== pdhC – Dihydrolipoyllysine-residue acetyltransferase component of pyruvate dehydrogenase complex in Zymomonas mobilis ==

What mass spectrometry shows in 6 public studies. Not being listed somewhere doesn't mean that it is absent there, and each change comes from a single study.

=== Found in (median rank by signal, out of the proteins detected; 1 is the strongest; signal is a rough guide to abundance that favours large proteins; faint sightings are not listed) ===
* cultured cells — #300 of 1500 (6 studies, 260 to 390)

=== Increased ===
* cellobiose-adapted growth vs glucose growth — extracellular fraction (culture supernatant) of Zymomonas mobilis ZM4 expressing Caulobacter crescentus glycosyl hydrolase GH3 — 1.9-fold (n=3)
* aerobic vs anaerobic growth, rich medium, stationary phase — Zymomonas mobilis ZM4 cells grown in rich medium with glucose — 1.6-fold (n=3)
* 0.15 M isobutanol vs untreated minimal medium — Zymomonas mobilis ZM4 cultures grown anaerobically — 1.5-fold (n=4)